# Cntn5, Contactin-5, Rattus norvegicus [P97527]

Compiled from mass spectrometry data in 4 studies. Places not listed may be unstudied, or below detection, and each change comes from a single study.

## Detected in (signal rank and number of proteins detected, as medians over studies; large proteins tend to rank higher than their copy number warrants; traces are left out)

frontal cortex: rank 2800 of 6700 (1 study)
medial prefrontal cortex: rank 3100 of 4500 (1 study)
hippocampus: rank 5300 of 8500 (2 studies, 4500 to 6000)